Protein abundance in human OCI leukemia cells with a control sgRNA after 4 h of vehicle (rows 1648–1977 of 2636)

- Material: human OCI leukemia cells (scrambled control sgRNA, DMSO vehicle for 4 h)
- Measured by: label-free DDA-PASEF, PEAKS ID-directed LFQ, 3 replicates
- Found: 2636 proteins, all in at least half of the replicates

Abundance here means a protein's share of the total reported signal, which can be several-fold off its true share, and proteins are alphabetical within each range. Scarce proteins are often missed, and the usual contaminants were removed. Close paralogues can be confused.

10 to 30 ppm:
AAMP (Angio-associated migratory cell protein) [Q13685]; ACAD9 (Complex I assembly factor ACAD9, mitochondrial) [Q9H845]; AGPAT5 (1-acyl-sn-glycerol-3-phosphate acyltransferase epsilon) [Q9NUQ2]; AHCTF1 (Protein ELYS) [Q8WYP5]; AHCYL2 (Adenosylhomocysteinase 3) [Q96HN2]; AKT1 (RAC-alpha serine/threonine-protein kinase) [P31749]; ALDH16A1 (Aldehyde dehydrogenase family 16 member A1) [Q8IZ83]; ALDH1B1 (Aldehyde dehydrogenase X, mitochondrial) [P30837]; ALDH4A1 (Delta-1-pyrroline-5-carboxylate dehydrogenase, mitochondrial) [P30038]; ALDH6A1 (Methylmalonate-semialdehyde/malonate-semialdehyde dehydrogenase [acylating], mitochondrial) [Q02252]; ALDH9A1 (4-trimethylaminobutyraldehyde dehydrogenase) [P49189]; ALKBH5 (RNA demethylase ALKBH5) [Q6P6C2]; ANKRD27 (Ankyrin repeat domain-containing protein 27) [Q96NW4]; ANXA7 (Annexin A7) [P20073]; APEH (Acylamino-acid-releasing enzyme) [P13798]; ARFGAP2 (ADP-ribosylation factor GTPase-activating protein 2) [Q8N6H7]; ARID1A (AT-rich interactive domain-containing protein 1A) [O14497]; ARIH1 (E3 ubiquitin-protein ligase ARIH1) [Q9Y4X5]; ARPP19 (cAMP-regulated phosphoprotein 19) [P56211]; ASL (Argininosuccinate lyase) [P04424]; ATAD2 (ATPase family AAA domain-containing protein 2) [Q6PL18]; ATG7 (Ubiquitin-like modifier-activating enzyme ATG7) [O95352]; ATOX1 (Copper transport protein ATOX1) [O00244]; ATP6V1H (V-type proton ATPase subunit H) [Q9UI12]; ATXN10 (Ataxin-10) [Q9UBB4]; AUP1 (Lipid droplet-regulating VLDL assembly factor AUP1) [Q9Y679]; BAG5 (BAG family molecular chaperone regulator 5) [Q9UL15]; BARGIN (Bargin) [Q6ZT62]; BAZ1A (Bromodomain adjacent to zinc finger domain protein 1A) [Q9NRL2].
BOP1 (Ribosome biogenesis protein BOP1) [Q14137]; BRD3 (Bromodomain-containing protein 3) [Q15059]; BUD23 (18S rRNA (guanine-N(7))-methyltransferase) [O43709]; CASP2 (Caspase-2) [P42575]; CASP6 (Caspase-6) [P55212]; CC2D1B (Coiled-coil and C2 domain-containing protein 1B) [Q5T0F9]; CCDC43 (Coiled-coil domain-containing protein 43) [Q96MW1]; CCDC88A (Girdin) [Q3V6T2]; CCNT1 (Cyclin-T1) [O60563]; CD47 (Leukocyte surface antigen CD47) [Q08722]; CDC123 (Translation initiation factor eIF2 assembly protein) [O75794]; CDC16 (Cell division cycle protein 16 homolog) [Q13042]; CDC27 (Cell division cycle protein 27 homolog) [P30260]; CDC73 (Parafibromin) [Q6P1J9]; CDK12 (Cyclin-dependent kinase 12) [Q9NYV4]; CDK5 (Cyclin-dependent kinase 5) [Q00535]; CELF1 (CUGBP Elav-like family member 1) [Q92879]; CEP170 (Centrosomal protein of 170 kDa) [Q5SW79]; CHAMP1 (Chromosome alignment-maintaining phosphoprotein 1) [Q96JM3]; CHD1L (Chromodomain-helicase-DNA-binding protein 1-like) [Q86WJ1]; CHMP2B (Charged multivesicular body protein 2b) [Q9UQN3]; CHMP4A (Charged multivesicular body protein 4a) [Q9BY43]; CIP2A (Protein CIP2A) [Q8TCG1]; CLASP1 (CLIP-associating protein 1) [Q7Z460]; CLASP2 (CLIP-associating protein 2) [O75122]; CLCN7 (H(+)/Cl(-) exchange transporter 7) [P51798]; CLTCL1 (Clathrin heavy chain 2) [P53675]; CMAS (N-acylneuraminate cytidylyltransferase) [Q8NFW8]; CNOT3 (CCR4-NOT transcription complex subunit 3) [O75175].
COA3 (Cytochrome c oxidase assembly factor 3 homolog, mitochondrial) [Q9Y2R0]; COMT (Catechol O-methyltransferase) [P21964]; CORO7 (Coronin-7) [P57737]; CREG1 (Protein CREG1) [O75629]; CRYZ (Quinone oxidoreductase) [Q08257]; CSTF1 (Cleavage stimulation factor subunit 1) [Q05048]; CSTF3 (Cleavage stimulation factor subunit 3) [Q12996]; CTR9 (RNA polymerase-associated protein CTR9 homolog) [Q6PD62]; CUL3 (Cullin-3) [Q13618]; CWF19L1 (CWF19-like protein 1) [Q69YN2]; CXorf38 (Uncharacterized protein CXorf38) [Q8TB03]; CYB5R3 (NADH-cytochrome b5 reductase 3) [P00387]; DDX23 (Probable ATP-dependent RNA helicase DDX23) [Q9BUQ8]; DDX42 (ATP-dependent RNA helicase DDX42) [Q86XP3]; DDX52 (Probable ATP-dependent RNA helicase DDX52) [Q9Y2R4]; DDX55 (ATP-dependent RNA helicase DDX55) [Q8NHQ9]; DDX56 (Probable ATP-dependent RNA helicase DDX56) [Q9NY93]; DHCR24 (Delta(24)-sterol reductase) [Q15392]; DHODH (Dihydroorotate dehydrogenase (quinone), mitochondrial) [Q02127]; DIABLO (Diablo IAP-binding mitochondrial protein) [Q9NR28]; DMXL2 (DmX-like protein 2) [Q8TDJ6]; DNAAF10 (Dynein axonemal assembly factor 10) [Q96MX6]; DNAJA2 (DnaJ homolog subfamily A member 2) [O60884]; DNAJC11 (DnaJ homolog subfamily C member 11) [Q9NVH1]; DNAJC2 (DnaJ homolog subfamily C member 2) [Q99543]; DNTTIP1 (Deoxynucleotidyltransferase terminal-interacting protein 1) [Q9H147]; EDC4 (Enhancer of mRNA-decapping protein 4) [Q6P2E9]; EIF2B1 (Translation initiation factor eIF2B subunit alpha) [Q14232]; EIF2B3 (Translation initiation factor eIF2B subunit gamma) [Q9NR50].
EIF6 (Eukaryotic translation initiation factor 6) [P56537]; EMC1 (ER membrane protein complex subunit 1) [Q8N766]; EMC7 (Endoplasmic reticulum membrane protein complex subunit 7) [Q9NPA0]; ENOPH1 (Enolase-phosphatase E1) [Q9UHY7]; ENSA (Alpha-endosulfine) [O43768]; EPB41 (Protein 4.1) [P11171]; ERCC6L (DNA excision repair protein ERCC-6-like) [Q2NKX8]; ERLIN2 (Erlin-2) [O94905]; EXOSC9 (Exosome complex component RRP45) [Q06265]; F11R (Junctional adhesion molecule A) [Q9Y624]; FAM162A (Protein FAM162A) [Q96A26]; FANCI (Fanconi anemia group I protein) [Q9NVI1]; FERMT3 (Fermitin family homolog 3) [Q86UX7]; FKBP7 (Peptidyl-prolyl cis-trans isomerase FKBP7) [Q9Y680]; FKBP8 (Peptidyl-prolyl cis-trans isomerase FKBP8) [Q14318]; FMR1 (Fragile X messenger ribonucleoprotein 1) [Q06787]; FN3KRP (Ketosamine-3-kinase) [Q9HA64]; FNDC3B (Fibronectin type III domain-containing protein 3B) [Q53EP0]; GBE1 (1,4-alpha-glucan-branching enzyme) [Q04446]; GBF1 (Golgi-specific brefeldin A-resistance guanine nucleotide exchange factor 1) [Q92538]; GDI1 (Rab GDP dissociation inhibitor alpha) [P31150]; GGA1 (ADP-ribosylation factor-binding protein GGA1) [Q9UJY5]; GINS3 (DNA replication complex GINS protein PSF3) [Q9BRX5]; GNAI2 (Guanine nucleotide-binding protein G(i) subunit alpha-2) [P04899]; GOLGA8R (Golgin subfamily A member 8R) [I6L899]; GOLGB1 (Golgin subfamily B member 1) [Q14789]; GOPC (Golgi-associated PDZ and coiled-coil motif-containing protein) [Q9HD26]; GPS1 (COP9 signalosome complex subunit 1) [Q13098]; GRIPAP1 (GRIP1-associated protein 1) [Q4V328].
GSE1 (Genetic suppressor element 1) [Q14687]; GTF2F2 (General transcription factor IIF subunit 2) [P13984]; GUSB (Beta-glucuronidase) [P08236]; GYG1 (Glycogenin-1) [P46976]; HAGH (Hydroxyacylglutathione hydrolase, mitochondrial) [Q16775]; HDGFL2 (Hepatoma-derived growth factor-related protein 2) [Q7Z4V5]; HEATR1 (HEAT repeat-containing protein 1) [Q9H583]; HIBADH (3-hydroxyisobutyrate dehydrogenase, mitochondrial) [P31937]; HMBS (Porphobilinogen deaminase) [P08397]; HMGCS1 (Hydroxymethylglutaryl-CoA synthase, cytoplasmic) [Q01581]; HOOK3 (Protein Hook homolog 3) [Q86VS8]; HPCA (Neuron-specific calcium-binding protein hippocalcin) [P84074]; HSF1 (Heat shock factor protein 1) [Q00613]; IK (Protein Red) [Q13123]; IKZF1 (DNA-binding protein Ikaros) [Q13422]; INCENP (Inner centromere protein) [Q9NQS7]; IPO7 (Importin-7) [O95373]; IRAK4 (Interleukin-1 receptor-associated kinase 4) [Q9NWZ3]; IST1 (IST1 homolog) [P53990]; ITGA5 (Integrin alpha-5) [P08648]; ITGA6 (Integrin alpha-6) [P23229]; KAT7 (Histone acetyltransferase KAT7) [O95251]; KCNAB1 (Voltage-gated potassium channel subunit beta-1) [Q14722]; KCTD5 (BTB/POZ domain-containing protein KCTD5) [Q9NXV2]; KIF22 (Kinesin-like protein KIF22) [Q14807]; KNSTRN (Small kinetochore-associated protein) [Q9Y448]; KPNA6 (Importin subunit alpha-7) [O60684]; KRR1 (KRR1 small subunit processome component homolog) [Q13601]; LACTB2 (Endoribonuclease LACTB2) [Q53H82].
LARP4 (La-related protein 4) [Q71RC2]; LIMS2 (LIM and senescent cell antigen-like-containing domain protein 2) [Q7Z4I7]; LSM6 (U6 snRNA-associated Sm-like protein LSm6) [P62312]; LYPLA2 (Acyl-protein thioesterase 2) [O95372]; MAGED2 (Melanoma-associated antigen D2) [Q9UNF1]; MAPK1 (Mitogen-activated protein kinase 1) [P28482]; MED28 (Mediator of RNA polymerase II transcription subunit 28) [Q9H204]; MFN2 (Mitofusin-2) [O95140]; MGLL (Monoglyceride lipase) [Q99685]; MOB3A (MOB kinase activator 3A) [Q96BX8]; MRC2 (C-type mannose receptor 2) [Q9UBG0]; MRPL19 (Large ribosomal subunit protein bL19m) [P49406]; MRPL3 (Large ribosomal subunit protein uL3m) [P09001]; MRPS18A (Large ribosomal subunit protein mL66) [Q9NVS2]; MRPS28 (Small ribosomal subunit protein bS1m) [Q9Y2Q9]; MT1L (Metallothionein-1L) [Q93083]; MYCBP (c-Myc-binding protein) [Q99417]; MYO1G (Unconventional myosin-Ig) [B0I1T2]; MYO9B (Unconventional myosin-IXb) [Q13459]; NAA10 (N-alpha-acetyltransferase 10) [P41227]; NCBP1 (Nuclear cap-binding protein subunit 1) [Q09161]; NDUFA2 (NADH dehydrogenase [ubiquinone] 1 alpha subcomplex subunit 2) [O43678]; NDUFA4 (Cytochrome c oxidase subunit NDUFA4) [O00483]; NDUFS7 (NADH dehydrogenase [ubiquinone] iron-sulfur protein 7, mitochondrial) [O75251]; NDUFV1 (NADH dehydrogenase [ubiquinone] flavoprotein 1, mitochondrial) [P49821]; NEMF (Ribosome quality control complex subunit NEMF) [O60524]; NFYC (Nuclear transcription factor Y subunit gamma) [Q13952]; NHLRC2 (NHL repeat-containing protein 2) [Q8NBF2]; NIBAN2 (Protein Niban 2) [Q96TA1].
NIFK (MKI67 FHA domain-interacting nucleolar phosphoprotein) [Q9BYG3]; NKTR (NK-tumor recognition protein) [P30414]; NOC3L (Nucleolar complex protein 3 homolog) [Q8WTT2]; NPC1 (NPC intracellular cholesterol transporter 1) [O15118]; NPEPPSL1 (Puromycin-sensitive aminopeptidase-like protein) [A6NEC2]; NPTN (Neuroplastin) [Q9Y639]; NSRP1 (Nuclear speckle splicing regulatory protein 1) [Q9H0G5]; NT5DC1 (5'-nucleotidase domain-containing protein 1) [Q5TFE4]; NUDT3 (Diphosphoinositol polyphosphate phosphohydrolase 1) [O95989]; NUFIP2 (FMR1-interacting protein NUFIP2) [Q7Z417]; NUP155 (Nuclear pore complex protein Nup155) [O75694]; NUP50 (Nuclear pore complex protein Nup50) [Q9UKX7]; NUP62 (Nuclear pore glycoprotein p62) [P37198]; NUSAP1 (Nucleolar and spindle-associated protein 1) [Q9BXS6]; NUTF2 (Nuclear transport factor 2) [P61970]; OAT (Ornithine aminotransferase, mitochondrial) [P04181]; OGA (Protein O-GlcNAcase) [O60502]; OGFR (Opioid growth factor receptor) [Q9NZT2]; PAK4 (Serine/threonine-protein kinase PAK 4) [O96013]; PAPOLA (Poly(A) polymerase alpha) [P51003]; PARN (Poly(A)-specific ribonuclease PARN) [O95453]; PDHA1 (Pyruvate dehydrogenase E1 component subunit alpha, somatic form, mitochondrial) [P08559]; PDHX (Pyruvate dehydrogenase protein X component, mitochondrial) [O00330]; PHF14 (PHD finger protein 14) [O94880]; PIK3AP1 (Phosphoinositide 3-kinase adapter protein 1) [Q6ZUJ8]; PIN4 (Peptidyl-prolyl cis-trans isomerase NIMA-interacting 4) [Q9Y237]; PINX1 (PIN2/TERF1-interacting telomerase inhibitor 1) [Q96BK5]; PIP4K2A (Phosphatidylinositol 5-phosphate 4-kinase type-2 alpha) [P48426]; PITPNA (Phosphatidylinositol transfer protein alpha isoform) [Q00169].
PITPNB (Phosphatidylinositol transfer protein beta isoform) [P48739]; PKN1 (Serine/threonine-protein kinase N1) [Q16512]; PLCB3 (1-phosphatidylinositol 4,5-bisphosphate phosphodiesterase beta-3) [Q01970]; PLEKHA2 (Pleckstrin homology domain-containing family A member 2) [Q9HB19]; PLEKHO2 (Pleckstrin homology domain-containing family O member 2) [Q8TD55]; PLPBP (Pyridoxal phosphate homeostasis protein) [O94903]; PLRG1 (Pleiotropic regulator 1) [O43660]; PMM2 (Phosphomannomutase 2) [O15305]; POGLUT3 (Protein O-glucosyltransferase 3) [Q7Z4H8]; POLD3 (DNA polymerase delta subunit 3) [Q15054]; POLDIP3 (Polymerase delta-interacting protein 3) [Q9BY77]; POLR1B (DNA-directed RNA polymerase I subunit RPA2) [Q9H9Y6]; POLR2A (DNA-directed RNA polymerase II subunit RPB1) [P24928]; POLR2C (DNA-directed RNA polymerase II subunit RPB3) [P19387]; POLR2E (DNA-directed RNA polymerases I, II, and III subunit RPABC1) [P19388]; POLR3B (DNA-directed RNA polymerase III subunit RPC2) [Q9NW08]; POMP (Proteasome maturation protein) [Q9Y244]; PPAT (Amidophosphoribosyltransferase) [Q06203]; PPP6R1 (Serine/threonine-protein phosphatase 6 regulatory subunit 1) [Q9UPN7]; PPT1 (Palmitoyl-protein thioesterase 1) [P50897]; PRCP (Lysosomal Pro-X carboxypeptidase) [P42785]; PRIM1 (DNA primase small subunit) [P49642]; PRIM2 (DNA primase large subunit) [P49643]; PRP4K (Serine/threonine-protein kinase PRP4 homolog) [Q13523]; PSMD4 (26S proteasome non-ATPase regulatory subunit 4) [P55036]; PTBP3 (Polypyrimidine tract-binding protein 3) [O95758]; PTPN11 (Tyrosine-protein phosphatase non-receptor type 11) [Q06124]; PUS7 (Pseudouridylate synthase 7 homolog) [Q96PZ0]; PWP2 (Periodic tryptophan protein 2 homolog) [Q15269].
QDPR (Dihydropteridine reductase) [P09417]; RAB13 (Ras-related protein Rab-13) [P51153]; RAB3GAP1 (Rab3 GTPase-activating protein catalytic subunit) [Q15042]; RAB5A (Ras-related protein Rab-5A) [P20339]; RAB5C (Ras-related protein Rab-5C) [P51148]; RAB6A (Ras-related protein Rab-6A) [P20340]; RABL3 (Rab-like protein 3) [Q5HYI8]; RBBP5 (Retinoblastoma-binding protein 5) [Q15291]; RBM15 (RNA-binding protein 15) [Q96T37]; RBM22 (Pre-mRNA-splicing factor RBM22) [Q9NW64]; RCC1 (Regulator of chromosome condensation) [P18754]; RDX (Radixin) [P35241]; RENBP (N-acylglucosamine 2-epimerase) [P51606]; RFC5 (Replication factor C subunit 5) [P40937]; RMND5A (E3 ubiquitin-protein transferase RMND5A) [Q9H871]; RNASEH2B (Ribonuclease H2 subunit B) [Q5TBB1]; RNPS1 (RNA-binding protein with serine-rich domain 1) [Q15287]; RPL26L1 (Ribosomal protein uL24-like) [Q9UNX3]; RSF1 (Remodeling and spacing factor 1) [Q96T23]; RTF1 (RNA polymerase-associated protein RTF1 homolog) [Q92541]; RUFY1 (RUN and FYVE domain-containing protein 1) [Q96T51]; SAFB2 (Scaffold attachment factor B2) [Q14151]; SAP30 (Histone deacetylase complex subunit SAP30) [O75446]; SART1 (U4/U6.U5 tri-snRNP-associated protein 1) [O43290]; SEC16A (Protein transport protein Sec16A) [O15027]; SEC24D (Protein transport protein Sec24D) [O94855]; SEH1L (Nucleoporin SEH1) [Q96EE3]; SEPTIN3 (Neuronal-specific septin-3) [Q9UH03]; SEPTIN9 (Septin-9) [Q9UHD8].
SH3GLB1 (Endophilin-B1) [Q9Y371]; SKIC8 (Superkiller complex protein 8) [Q9GZS3]; SLC25A3 (Solute carrier family 25 member 3) [Q00325]; SMARCA2 (SWI/SNF-related matrix-associated actin-dependent regulator of chromatin subfamily A member 2) [P51531]; SMARCB1 (SWI/SNF-related matrix-associated actin-dependent regulator of chromatin subfamily B member 1) [Q12824]; SNTB1 (Beta-1-syntrophin) [Q13884]; SP3 (Transcription factor Sp3) [Q02447]; SPAG7 (Sperm-associated antigen 7) [O75391]; SPOUT1 (28S rRNA (uridine-N(3))-methyltransferase) [Q5T280]; SRGAP2 (SLIT-ROBO Rho GTPase-activating protein 2) [O75044]; SRGAP2B (SLIT-ROBO Rho GTPase-activating protein 2B) [P0DMP2]; SRP54 (Signal recognition particle subunit SRP54) [P61011]; SRPRA (Signal recognition particle receptor subunit alpha) [P08240]; SRSF4 (Serine/arginine-rich splicing factor 4) [Q08170]; SSBP1 (Single-stranded DNA-binding protein, mitochondrial) [Q04837]; STAU1 (Double-stranded RNA-binding protein Staufen homolog 1) [O95793]; STT3A (Dolichyl-diphosphooligosaccharide--protein glycosyltransferase subunit STT3A) [P46977]; STXBP1 (Syntaxin-binding protein 1) [P61764]; SUCLG1 (Succinate--CoA ligase [ADP/GDP-forming] subunit alpha, mitochondrial) [P53597]; SUCLG2 (Succinate--CoA ligase [GDP-forming] subunit beta, mitochondrial) [Q96I99]; SUPT6H (Transcription elongation factor SPT6) [Q7KZ85]; SYMPK (Symplekin) [Q92797]; SZRD1 (SUZ RNA-binding domain-containing) [Q7Z422]; TAB1 (TGF-beta-activated kinase 1 and MAP3K7-binding protein 1) [Q15750]; TASOR (Protein TASOR) [Q9UK61]; TAX1BP1 (Tax1-binding protein 1) [Q86VP1]; TBC1D4 (TBC1 domain family member 4) [O60343]; TBCE (Tubulin-specific chaperone E) [Q15813]; TBL2 (Transducin beta-like protein 2) [Q9Y4P3].
TDP2 (Tyrosyl-DNA phosphodiesterase 2) [O95551]; TFAM (Transcription factor A, mitochondrial) [Q00059]; TFEB (Transcription factor EB) [P19484]; TIPIN (TIMELESS-interacting protein) [Q9BVW5]; TK1 (Thymidine kinase, cytosolic) [P04183]; TLK1 (Serine/threonine-protein kinase tousled-like 1) [Q9UKI8]; TMEM214 (Transmembrane protein 214) [Q6NUQ4]; TMSB4Y (Thymosin beta-4, Y-chromosomal) [O14604]; TMX2 (Thioredoxin-related transmembrane protein 2) [Q9Y320]; TNS3 (Tensin-3) [Q68CZ2]; TOMM34 (Mitochondrial import receptor subunit TOM34) [Q15785]; TRERF1 (Transcriptional-regulating factor 1) [Q96PN7]; TRIM33 (E3 ubiquitin-protein ligase TRIM33) [Q9UPN9]; TUBB4A (Tubulin beta-4A chain) [P04350]; TXNL4A (Thioredoxin-like protein 4A) [P83876]; TXNRD2 (Thioredoxin reductase 2, mitochondrial) [Q9NNW7]; UBL4A (Ubiquitin-like protein 4A) [P11441]; UNC119B (Protein unc-119 homolog B) [A6NIH7]; UQCRB (Cytochrome b-c1 complex subunit 7) [P14927]; UQCRFS1 (Cytochrome b-c1 complex subunit Rieske, mitochondrial) [P47985]; USP22 (Ubiquitin carboxyl-terminal hydrolase 22) [Q9UPT9]; UTP25 (U3 small nucleolar RNA-associated protein 25 homolog) [Q68CQ4]; VCPIP1 (Deubiquitinating protein VCPIP1) [Q96JH7]; VPS33B (Vacuolar protein sorting-associated protein 33B) [Q9H267]; VTI1B (Vesicle transport through interaction with t-SNAREs homolog 1B) [Q9UEU0]; WAS (Actin nucleation-promoting factor WAS) [P42768]; WDHD1 (WD repeat and HMG-box DNA-binding protein 1) [O75717]; WDR12 (Ribosome biogenesis protein WDR12) [Q9GZL7]; WDR46 (WD repeat-containing protein 46) [O15213].
WDR75 (WD repeat-containing protein 75) [Q8IWA0]; WDSUB1 (WD repeat, SAM and U-box domain-containing protein 1) [Q8N9V3]; XPO7 (Exportin-7) [Q9UIA9]; ZC3H13 (Zinc finger CCCH domain-containing protein 13) [Q5T200]; ZC3H7B (Zinc finger CCCH domain-containing protein 7B) [Q9UGR2]; ZMYM4 (Zinc finger MYM-type protein 4) [Q5VZL5]; ZNF22 (Zinc finger protein 22) [P17026]; ZNF326 (DBIRD complex subunit ZNF326) [Q5BKZ1]; ZNF512 (Zinc finger protein 512) [Q96ME7]; ZNF598 (E3 ubiquitin-protein ligase ZNF598) [Q86UK7]; ZNG1B (Zinc-regulated GTPase metalloprotein activator 1B) [Q8IUF1].